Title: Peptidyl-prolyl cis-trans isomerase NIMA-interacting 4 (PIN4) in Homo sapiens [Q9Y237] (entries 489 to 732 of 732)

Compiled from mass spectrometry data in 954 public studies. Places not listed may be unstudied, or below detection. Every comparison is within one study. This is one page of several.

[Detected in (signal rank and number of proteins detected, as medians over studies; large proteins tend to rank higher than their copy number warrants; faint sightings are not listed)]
monocyte-derived mature dendritic cells | no. 2700 of 3900 (1 study)
adrenal gland | no. 3600 of 6900 (2 studies, 3400 to 3800)
skin-derived mast cells | no. 2800 of 4100 (1 study)
hippocampus | no. 2800 of 4200 (1 study)
T2 cells | no. 3000 of 4700 (1 study)
breast | no. 3600 of 6600 (2 studies, 2200 to 5000)
brain microvascular endothelial cells | no. 3200 of 5300 (3 studies, 1200 to 3200)
K029A cells | no. 3600 of 6600 (1 study)
left ventricle | no. 3600 of 6700 (2 studies, 2600 to 4700)
iPSC-derived endothelial cells | no. 3700 of 6700 (1 study)
HFFF-TERT fibroblasts (Homo sapiens with Human betaherpesvirus 5) | no. 3700 of 7000 (2 studies, 2500 to 5000)
TEX cells | no. 3700 of 6800 (1 study)
heart left ventricle | no. 3700 of 6800 (2 studies, 3600 to 3800)
liver spheroids | no. 3500 of 5900 (1 study)
CD4+ CAR-T cells | no. 3200 of 5100 (1 study)
right atrium | no. 3300 of 5200 (1 study)
RKO cells | no. 3900 of 7300 (2 studies, 3600 to 4300)
1BR3-hTERT cells | no. 4000 of 7400 (1 study)
DKFZ-BT40 cells | no. 3500 of 5600 (1 study)
1321N1 cells | no. 4800 of 11000 (1 study)
gastric cancer cell lines | no. 4000 of 7500 (1 study)
HUVEC-CS cells | no. 3600 of 5900 (1 study)
organotypic epidermis | no. 3900 of 6700 (1 study)
hippocampal graft (Homo sapiens with Mus musculus) | no. 4200 of 7600 (1 study)
gingival fibroblasts (Homo sapiens with Human alphaherpesvirus 1) | no. 3400 of 5200 (1 study)
OV81.2 cells | no. 4100 of 7200 (1 study)
foreskin fibroblasts | no. 4500 of 9000 (1 study)
bronchial epithelial cells | no. 3600 of 5500 (1 study)
MDA-MB-231-LM2 cells | no. 3600 of 5600 (1 study)
H4 cells | no. 3500 of 5100 (1 study)
peripheral blood AML blasts | no. 3600 of 5500 (1 study)
proximal tubular epithelial cells | no. 3900 of 6400 (1 study)
ME-1 cells | no. 3800 of 5800 (1 study)
bronchial epithelial cells (Homo sapiens with Severe acute respiratory syndrome-related coronavirus) | no. 3700 of 5400 (1 study)
bronchial epithelial cells (Homo sapiens with Severe acute respiratory syndrome coronavirus 2) | no. 3700 of 5400 (1 study)
kidney | no. 4000 of 6400 (1 study)
fibroblasts (Homo sapiens with Murine respirovirus) | no. 4300 of 7300 (1 study)
enteroids | no. 4000 of 6300 (1 study)
colorectal tumor | no. 4000 of 6100 (3 studies, 2000 to 4200)
interventricular septum | no. 3700 of 5400 (1 study)
midbrain organoids | no. 4000 of 6300 (1 study)
vertebra | no. 3800 of 5700 (1 study)
Mast97 cells | no. 4800 of 8700 (1 study)
myocardium | no. 4000 of 6000 (1 study)
KCNR cells | no. 4800 of 8700 (1 study)
SEM cells | no. 4700 of 8100 (1 study)
PSN1 cells | no. 4900 of 8900 (1 study)
WM239A cells | no. 4400 of 7200 (1 study)
metastatic pancreatic ductal adenocarcinoma tumor | no. 4400 of 7000 (1 study)
N/TERT-1 keratinocytes | no. 4400 of 6900 (1 study)
skin tumor | no. 4500 of 6500 (1 study)
fibroblasts (Homo sapiens with Human betaherpesvirus 5) | no. 4700 of 6900 (1 study)
liver sinusoidal endothelial cells | no. 4700 of 6800 (1 study)
head and neck squamous cell carcinoma tumor | no. 5500 of 9200 (1 study)
A-498 cells | no. 5100 of 7400 (1 study)
MAST109 cells | no. 5600 of 8700 (1 study)

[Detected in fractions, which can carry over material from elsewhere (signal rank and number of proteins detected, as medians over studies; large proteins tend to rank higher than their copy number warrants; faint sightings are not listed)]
HEK293F cells, sucrose cushion pellet | no. 120 of 2000 (1 study)
SW480 cells, culture medium | no. 210 of 5100 (1 study)
HEK293F cells, microsomes | no. 330 of 3500 (1 study)
LS1034 cells, culture medium | no. 450 of 5700 (1 study)
HEK293F cells, cytosol | no. 390 of 2900 (1 study)
HEK293T cells, lysosomes | no. 380 of 2700 (1 study)
HEK293F cells, cytoplasm | no. 650 of 5700 (1 study)
naive pluripotent stem cells, chromatin | no. 650 of 5600 (1 study)
HEK293 cells, nucleoplasm | no. 570 of 3700 (2 studies, 530 to 600)
stomach, ultrafiltrate below 10 kDa | no. 430 of 1700 (1 study)
HEK293 cells, culture medium | no. 620 of 2500 (1 study)
KBM-7 cells, chromatin | no. 770 of 3200 (1 study)
PANC-1 cells, culture medium | no. 720 of 2800 (1 study)
pancreatic ductal adenocarcinoma cells, secretome | no. 800 of 3100 (1 study)
MDA-MB-231 cells, nucleus | no. 1000 of 4600 (1 study)
IMR-90 cells, soluble fraction | no. 1400 of 7100 (1 study)
HEK293 cells, mitochondria | no. 1400 of 7000 (2 studies, 1100 to 1700)
NB-EBC1 cells, plasma membrane | no. 1200 of 5000 (1 study)
colorectal cancer cell lines, culture medium | no. 1100 of 4100 (1 study)
kidney organoids, cellular fraction | no. 1100 of 4100 (1 study)
A549 cells, early endosomes (Homo sapiens with Influenza A virus) | no. 1500 of 7400 (1 study)
MDA-MB-231 cells, cytosol | no. 1200 of 4200 (1 study)
fibroblasts, organelles | no. 1600 of 6700 (1 study)
fibroblasts, organelles (Homo sapiens with Murine respirovirus) | no. 1600 of 6700 (1 study)
HEK293F cells, nucleus | no. 1400 of 5100 (1 study)
iPSC-derived cardiac fibroblast matrix, decellularized extracellular matrix | no. 1600 of 5700 (1 study)
A549 cells, late endosomes (Homo sapiens with Influenza A virus) | no. 1900 of 7200 (1 study)

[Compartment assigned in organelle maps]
60S ribosome | U2OS cells

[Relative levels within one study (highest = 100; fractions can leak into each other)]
haematopoietic and lymphoid cancer cell lines 100, autonomic ganglia cancer cell lines 47, prostate cancer cell lines 37, skin cancer cell lines 36, down to esophagus cancer cell lines 16
MCF7 cells 100, HCC1187 cells 80, HCC1954 cells 79, LCC2 cells 70, down to BT-549 cells 40
CAL-51 cells 100, HCC38 cells 94, MCF7 cells 84, MDA-MB-157 cells 84, down to HCC1419 cells 42
embryoid bodies 100, induced pluripotent stem cells 70, foreskin fibroblasts 29
HT-29 cells 100, induced pluripotent stem cells 41, RKO cells 12
embryonic stem cells 100, embryoid bodies 91, foreskin fibroblasts 34
embryoid bodies 100, embryonic stem cells 93, foreskin fibroblasts 38
ECRF24 cells 100, Caki-1 cells 95, Caki-2 cells 82, ACHN cells 29
MM1 cells 100, PLB-985 cells 86, Mono-Mac-6 cells 85, MM6 cells 81, down to ML-2 cells 17
COG-LL-319h cells 100, DND-41 cells 87, BE-13 cells 80, RPMI-8402 cells 80, down to CCRF-SB cells 32
COR-L24 cells 100, KYSE-270 cells 56, TT cells 47, SU.86.86 cells 5
2102Ep cells 100, embryonic stem cells 63
HEK293T cells 100, Jurkat cells 52, SK-N-AS cells 47, CAL-33 cells 24
HEK293T cells 100, RPE1 cells 41, U2OS cells 33, HCT116 cells 32
PLC/PRF/5 cells 100, HepG2 cells 90, HuH-1 cells 87, SNU-182 cells 87, down to SNU-387 cells 44
BLM cells 100, NCI-H2030 cells 91, SK-MEL-147 cells 52, K562 cells 40, down to MCF7 cells 26
AsPC-1 cells 100, Panc 10.05 cells 76, PANC-1 cells 73, SW1990 cells 52, down to MIA PaCa-2 cells 27
HEK293 cells 100, MCF7 cells 42, LNCaP cells 39, GAMG cells 32, down to RKO cells 6
PLC/PRF/5 cells 100, HepG2 cells 91, HuH-1 cells 87, SNU-182 cells 87, down to PH5CM-LTb1 cells 21
NCI-H23 cells culture medium 100, NCI-H1975 cells culture medium 17, NCI-H1437 cells culture medium 17
GIN8 cells 100, GIN28 cells 78, GIN31 cells 54, astrocytes 32
GIN8 cells membranes 100, GIN31 cells membranes 70, GIN28 cells membranes 50, astrocytes membranes 47
PANC-1 cells 100, PANC-1 and stellate cell co-culture 83
SK-OV-3 cells 100, IGROV1 cells 89, NIH:OVCAR-3 cells 87, OVSAHO cells 74, down to A2780 cells 39
fractions of neural stem cells: nucleus 100, whole 51, cytosol 45
MDA-MB-231 cells 100, MCF10A cells 26, BT-549 cells 25
fractions of MDA-MB-231 cells: blebbisomes 100, motile vesicles 77, large extracellular vesicles 74, small extracellular vesicles 41

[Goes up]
ITM2B knockdown vs control, in migrasomes purified from human 786-O renal carcinoma cells: 3x (n=3)
dBET6-resistant vs parental, in human A1847 ovarian cancer cells: 1.7x (n=4)
ulcerative colitis affected area vs control, in ascending colon biopsies from pediatric patients: 2.3x (n=30)
triple-negative breast tumor vs matched adjacent non-tumor tissue, in surgically resected breast tissue from patients with triple-negative breast cancer: 2.3x (n=9)
SARS-CoV-2 infection (24 h) vs mock, in human Calu-3 cells: 1.4x (n=3)
hESC-macrophage engraftment vs no macrophages, day 3, in engineered cardiac microtissues from human embryonic stem cell-derived cardiomyocytes and fibroblasts: 2.8x (n=7)
conversion into adipocyte-like cells vs non-converted fibroblasts, in normal human dermal fibroblasts cultured in vitro: 1.5x (n=6)
embryoid bodies vs iPSCs, in embryoid bodies differentiated from human hi12 iPSCs vs human hi12 induced pluripotent stem cells: 1.4x (n=3)
5 µM FRB44 vs untreated, in patient-derived GNS166 glioma stem cells cultured as adherent neural stem cell cultures: 1.5x (n=4)
5 µM FRB56 vs untreated, in patient-derived GNS166 glioma stem cells cultured as adherent neural stem cell cultures: 1.5x (n=4)
gefitinib-resistant HCC827/GR vs parental HCC827, in human HCC827 lung adenocarcinoma cells: 2.2x (n=3)
MRPS27 knockout vs wild type, in human HEK293 cells: 1.5x (n=4)
TSPAN2 overexpression vs CD63 overexpression, in extracellular vesicles from human HEK-293T cells: 1.7x (n=3)
day 7 vs day 0 of differentiation, in human imBMEP-A immortalized bone marrow erythroid progenitor cells: 1.6x (n=8)
iPSC 201B7 vs parental dermal fibroblasts, in human induced pluripotent stem cells 201B7 vs human dermal fibroblasts HDF1388 in culture: 3.7x (n=3)
day 3 vs day 0 of doxycycline-induced NGN3 differentiation, in human NGN3-inducible iPSC-derived neurons (NGN3m line) differentiated in culture: 1.6x (n=3)
chronic BRAF-inhibitor resistant vs parental, both DMSO-treated, in human K029A melanoma cells: 2.1x (n=3)
MDA-MB-231 triple-negative breast cancer cells vs non-tumorigenic MCF-10A cells, in human MDA-MB-231 breast cancer cells vs human MCF-10A breast epithelial cells: 3.9x (n=9)
48 h after enzymatic dissociation vs undissociated monolayer, in human induced pluripotent stem cell-derived retinal pigment epithelium monolayers: 2x (n=3)
MZ1-resistant vs parental, in human SUM159 breast cancer cells: 1.8x (n=4)

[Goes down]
EBV infection (2 days) vs uninfected, in primary B cells isolated from human peripheral blood and cultured: 1.5x (n=3)
EBV infection (4 days) vs uninfected, in primary B cells isolated from human peripheral blood and cultured: 2.2x (n=3)
EBV infection (7 days) vs uninfected, in primary B cells isolated from human peripheral blood and cultured: 2.3x (n=3)
EBV infection (14 days) vs uninfected, in primary B cells isolated from human peripheral blood and cultured: 2.3x (n=3)
EBV infection (28 days) vs uninfected, in primary B cells isolated from human peripheral blood and cultured: 2.3x (n=3)
96 h after BCR stimulation vs before stimulation, in primary chronic lymphocytic leukemia B cells from peripheral blood of patients, cultured ex vivo: 1.7x (n=6)
differentiated cells vs stem cells, in differentiated epithelial cells of human colon organoids grown in vitro vs stem cells of human colon organoids grown in vitro: 1.5x (n=3)
interferon gamma (600 ng/ml, 48 h) vs DMSO vehicle control, in colorectal cancer patient-derived organoid cells expanded in culture: 1.3x (n=3)
30 days of differentiation vs undifferentiated stem cells, in human neocortex-derived neuroepithelial stem cell cultures: 2.3x (n=3)
60 days of differentiation vs undifferentiated stem cells, in human neocortex-derived neuroepithelial stem cell cultures: 2.9x (n=3)
90 days of differentiation vs undifferentiated stem cells, in human neocortex-derived neuroepithelial stem cell cultures: 2.9x (n=3)
120 days of differentiation vs undifferentiated stem cells, in human neocortex-derived neuroepithelial stem cell cultures: 2x (n=2)
Barrett's esophagus vs normal esophagus, in esophageal biopsies from humans: 2x (n=5)
YRDC knockdown vs control knockdown, both in high threonine medium, in human GSC456 glioblastoma stem cells: 1.4x (n=4)
V8 protease (24 h) vs vehicle control, in culture medium of human HaCaT keratinocytes: 2.4x (n=5)
BRG1 knockout after 8 months vs early time point, in human HCT116 colorectal cancer cells: 1.3x (n=2)
BI03058451 (1 µM, 24 h) vs DMSO, in human HEK293 cells: 1.4x (n=3)
CC-885 (1 µM, 24 h) vs DMSO, in human HEK293 cells: 1.4x (n=3)
NDUFA8 knockout vs wild type, in human HEK293T cells: 2.5x (n=3)
MG132 vs DMSO in complete medium, in human HEK293T cells: 1.6x (n=4)
LYSET knockout vs wild type, in lysosomes purified from human HEK293T cells: 7.1x (n=3)
HCMV infection (48 h) vs mock, in wild-type cells, in human HFF-1 foreskin fibroblasts: 2.3x (n=4)
MG132 (from 2 h after infection) vs no MG132, in vaccinia virus infection at 12 h, in human HFFF-TERT fibroblasts: 1.4x (n=3)
Torin2 (24 h) vs DMSO, in human HMC3 microglial cells: 1.6x (n=3)
25 µM mitragynine (24 h) vs DMSO vehicle, in human HT-29 colorectal adenocarcinoma cells: 1.8x (n=5)
50 µM mitragynine (24 h) vs DMSO vehicle, in human HT-29 colorectal adenocarcinoma cells: 1.8x (n=5)
ionizing radiation-induced senescence vs proliferating cells, in human hTERT RPE-1 retinal pigment epithelial cells: 1.9x (n=4)
replicative senescent vs proliferative, in NP-40-soluble fraction of human IMR90 lung fibroblasts: 1.6x (n=4)
replicative senescent vs proliferative, both ATP-supplemented, in NP-40-soluble fraction of human IMR90 lung fibroblasts: 1.6x (n=4)
induced hepatocytes vs iPSCs, both control, in induced hepatocytes differentiated from human iPSCs in culture vs human induced pluripotent stem cells: 2x (n=5)
ATG12 knockout vs wild type, in day-12 induced neurons derived from human H9 embryonic stem cells: 1.4x (n=3)
9 days of differentiation vs undifferentiated iPSCs, in human iPSC-derived NGN2-induced glial-free excitatory neurons (igNeurons) differentiated from iPSCs: 2.1x (n=3)
day 40 neurons vs undifferentiated iPSCs, in human iPSC-derived NGN2-induced glial-free excitatory neurons (igNeurons) differentiated from iPSCs: 3.4x (n=3)
pro-fibrotic conditions (no bFGF, higher seeding density) vs control (bFGF), in decellularized extracellular matrix deposited by iPSC-derived cardiac fibroblasts: 2.4x (n=3)
day 17 of differentiation vs day 0, in human induced pluripotent stem cells differentiated into keratinocytes in culture: 1.6x (n=5)
day 21 of neuronal differentiation vs undifferentiated iPSCs, in human KOLF2.1J iPSCs differentiated into neurons in culture: 1.7x (n=5)
HSV-1 (MOI 1, 5 days) vs mock infection, in human iPSC-derived (KOLF2.1J) neurons differentiated for 21 days: 1.6x (n=3)
day 7 of differentiation vs day 0 iPSCs, in human Ff-I01 iPSCs differentiated into hepatocyte-like cells in 2D culture: 2.7x (n=3)
day 9 of differentiation vs day 0 iPSCs, in human Ff-I01 iPSCs differentiated into hepatocyte-like cells in 2D culture: 2.1x (n=3)
day 11 of differentiation vs day 0 iPSCs, in human Ff-I01 iPSCs differentiated into hepatocyte-like cells in 2D culture: 1.8x (n=3)
day 13 of differentiation vs day 0 iPSCs, in human Ff-I01 iPSCs differentiated into hepatocyte-like cells in 2D culture: 2.3x (n=3); this study has 2 more such comparisons
imatinib-resistant ImR vs parental K562, both drug-free, in human K562 chronic myeloid leukemia cells and their imatinib-resistant derivative ImR: 1.5x (n=4)
PUM2 siRNA vs non-targeting siRNA, in human KGN granulosa tumor cells: 1.6x (n=3)
100 nM CG-428 (2 h) vs DMSO, in human KM-12 colorectal cancer cells: 2.2x (n=3)
differentiation day 4 (96 h) vs proliferating myoblasts (day -1), in immortalized human KM155C25 skeletal muscle satellite cells: 1.4x (n=3)
palbociclib (7 days) vs DMSO, in serum-containing medium, in human MDA-MB-231 breast cancer cells: 1.9x (n=2)
palbociclib (7 days) vs DMSO, serum-free medium for the last 24 h, in human MDA-MB-231 breast cancer cells: 1.8x (n=3)
palbociclib (7 days) vs DMSO, in serum-free culture medium of human MDA-MB-231 breast cancer cells: 1.4x (n=3)
WEHI-092 (10 µM, 24 h) vs DMSO, in human MiaPaCa-2 pancreatic cancer cells: 1.6x (n=5)
M1 polarization (LPS + IFN-gamma) vs M2 polarization (IL-4 + IL-13), in in vitro polarized macrophages derived from blood monocytes of healthy donors: 2.6x (n=3)
compound T (48 h) vs DMSO, in human NCI-H660 cells: 1.5x (n=3)
day 59 duct-like organoids vs day 13 pancreatic progenitors, in pancreatic cells differentiated in vitro from human embryonic stem cell line HUES8: 1.5x (n=3)
long-term zinc treatment vs untreated, in human PC-3 prostate cancer cells: 1.9x (n=3)
day 8 vs day 0 of neuronal induction, 2D culture, in human ReNcell neural stem cells differentiated into neurons: 1.6x (n=2)
day 18 vs day 0 of neuronal induction, 2D culture, in human ReNcell neural stem cells differentiated into neurons: 2x (n=2)
day 3 vs day 0 of neuronal induction, 3D culture, in human ReNcell neural stem cells differentiated into neurons: 1.4x (n=2)
day 8 vs day 0 of neuronal induction, 3D culture, in human ReNcell neural stem cells differentiated into neurons: 2x (n=2)
day 18 vs day 0 of neuronal induction, 3D culture, in human ReNcell neural stem cells differentiated into neurons: 2.7x (n=2)
heterozygous USP7 knockout vs wild type, differentiated, in human SH-SY5Y neuroblastoma cells: 2x (n=3)
retinoic acid in 10% FBS for 6 days vs undifferentiated, in human SH-SY5Y neuroblastoma cells: 2.4x (n=3)
retinoic acid in 3% FBS for 6 days vs undifferentiated, in human SH-SY5Y neuroblastoma cells: 1.8x (n=3)
PIK3R2 siRNA vs nonspecific siRNA, in human SKOV3 ovarian cancer cells: 1.6x (n=3)
Pladienolide B (1.5 nM, 48 h) vs untreated, in human SW620 colorectal adenocarcinoma cells: 1.4x (n=3)
day 60 vs day 40, in intact dorsal forebrain-enriched telencephalic organoids grown from human H9 embryonic stem cells: 1.6x (n=3)
day 90 vs day 60, in intact dorsal forebrain-enriched telencephalic organoids grown from human H9 embryonic stem cells: 1.4x (n=3)
20 nm ammonium gold nanoparticles (15 µg/mL, 24 h) vs untreated, in undifferentiated human THP-1 monocytic cells: 1.8x (n=3)
Semliki Forest virus infection vs mock, in human THP-1 cells: 2x (n=4)

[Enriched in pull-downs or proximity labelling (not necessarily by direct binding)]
FLAG-AK2 pull-down vs empty vector pull-down, both SDA crosslinked in cells, in anti-FLAG pull-downs from human 293 cells transfected with FLAG-AK2 vs anti-FLAG pull-downs from human 293 cells transfected with empty vector: 2.6x (n=3)
PHB2-BirA*-Flag pull-down vs BirA*-Flag alone, in streptavidin pull-downs from human cultured cells expressing BirA*-Flag fusions: 3.5x (n=3)
anti-SSBP1 antibody vs control IgG, in antibody-guided proximity-labeling pull-downs from human HEK293T cells: quantified only in SSBP1 antibody (n=3)
nucleosome pull-down vs empty beads, in streptavidin-bead pull-downs from human HEK293T cell lysate: 13x (n=3)
chromatosome (unmodified H1.2) pull-down vs empty beads, in streptavidin-bead pull-downs from human HEK293T cell lysate: 12x (n=3)
GFP-WDFY2 pull-down vs GFP alone, in GFP-Trap pull-downs from human hTERT-RPE1 cells stably expressing GFP-WDFY2 vs GFP-Trap pull-downs from human hTERT-RPE1 cells stably expressing GFP: 2.7x (n=3)
anti-TBX5 pull-down vs control, in anti-TBX5 pull-downs from nuclear extracts of human iPSC-derived cardiac progenitors: quantified only in TBX5 (n=3)
TLR7 probe vs IgG control, in streptavidin pull-downs of cell-surface proximity-labelled human MEL562 melanoma cells: quantified only in TLR7 probe (n=3)

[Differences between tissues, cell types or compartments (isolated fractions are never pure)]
embryonal carcinoma cells vs foreskin fibroblasts, in Homo sapiens: quantified only in EC cells (n=3)
primary adipocytes vs stromal vascular fraction, in Homo sapiens: 1.8x higher (n=7)
CAF secretome vs colorectal cancer cell secretome, in Homo sapiens culture medium: 1.4x lower (n=9)
nucleus vs cytosol, resting cells, in Homo sapiens CD4+ T cells: 3.4x lower (n=3)
membrane/organelle fraction vs cytosol, resting cells, in Homo sapiens CD4+ T cells: 1.8x lower (n=3)
CD8+ T cells vs B cells, in Homo sapiens: 2.3x lower (n=4)
isolated cerebral vessels vs bulk cortical tissue, in cortical brain tissue of healthy adult humans: 7x lower (n=4)
nucleus vs cytoplasm in mock-infected cells, in Homo sapiens cultured cells: 3.6x lower (n=4)
embryonic stem cells vs foreskin fibroblasts, in Homo sapiens: quantified only in hESCs (n=3)
fibroblasts vs iPSCs, in Homo sapiens: 2.4x lower (n=3)
foreskin fibroblasts vs H9 embryonic stem cells, in Homo sapiens: 2.8x lower (n=3)
foreskin fibroblasts vs HS980 embryonic stem cells, in Homo sapiens: 2.4x lower (n=3)
nuclear fraction vs cytoplasmic fraction, in Homo sapiens HEK293F cells: 2.4x lower (n=4)
HepG2 cells vs PH5CH hepatocytes, in Homo sapiens: 2x higher (n=3)
HT-29 cells vs iPSCs, in Homo sapiens: 2.5x higher (n=3)
Huh-7 Lunet hepatoma cells vs HEK293 cells, in Homo sapiens: 2.5x lower (n=4)
hiPS cells vs HEK293 cells, both carrying inducible KRAB-dCas9, in Homo sapiens: 4.2x lower (n=3)
neurites vs somata, wild-type ZNF804A, in Homo sapiens iPSC-derived cortical neurons: 3.1x higher (n=5)
KURAMOCHI vs OVSAHO cells, in Homo sapiens: 1.9x lower (n=6)
KURAMOCHI vs NIHOVCAR3 cells, in Homo sapiens: 2.2x lower (n=6)
KURAMOCHI vs CAOV3 cells, in Homo sapiens: 1.8x lower (n=6)
MCF-7 vs HEK293 cells, in Homo sapiens: 3.4x lower (n=3)
MoVes vs small EVs, in extracellular vesicles from human MDA-MB-231 breast cancer cells: 1.9x higher (n=3)
nucleus vs whole cell input, in human neural stem cells: 1.9x higher (n=4)
nucleus vs cytosol, in human neural stem cells: 2.2x higher (n=4)
hSYN1::dTomato+ neurons vs SOX2::EGFP+ progenitors at day 90, in Homo sapiens: 1.5x lower (n=3)
hSYN1::dTomato+ neurons vs SOX2::EGFP+ progenitors at day 120, in Homo sapiens: 1.4x lower (n=3)
PC3 vs 22RV1 cells, both vehicle controls in full medium, in Homo sapiens: 1.7x lower (n=2)
RKO cells vs iPSCs, in Homo sapiens: 3.3x lower (n=3)
small extracellular vesicles vs cell lysate, in human SW480 colorectal cancer cells: 2.4x higher (n=3)

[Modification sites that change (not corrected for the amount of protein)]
K11 acetylation (Q9Y237): HDAC3 knockout with catalytically inactive HDAC3 vs wild type, in human HAP1 cells: 1.4x lower (n=3)
K39 acetylation (Q9Y237): HDAC3 knockout with catalytically inactive HDAC3 vs wild type, in human HAP1 cells: 1.6x lower (n=3)
K47 acetylation (Q9Y237): HDAC3 knockout with catalytically inactive HDAC3 vs wild type, in human HAP1 cells: 1.4x lower (n=3)
S19 phosphorylation (Q9Y237): okadaic acid vs untreated, in human retinal pigment epithelial cells: 1.3x higher (n=3)
S21 phosphorylation (Q9Y237): vvDD-IL2 vaccinia virus infection vs mock, in human PANC-1 pancreatic carcinoma cells: 1.8x higher (n=4)
S23 phosphorylation (Q9Y237): vvDD-IL2 vaccinia virus infection vs mock, in human PANC-1 pancreatic carcinoma cells: 1.6x higher (n=4)
S23 phosphorylation (Q9Y237): 8 days vs 0 min of differentiation, in human pluripotent stem cells differentiating into cerebral organoids: 1.3x lower (n=4)
Y122 phosphorylation (Q9Y237): regorafenib, selumetinib, vemurafenib and GDC-0994 combination vs vehicle, in human SW620 colorectal carcinoma cells: 1.8x higher (n=2)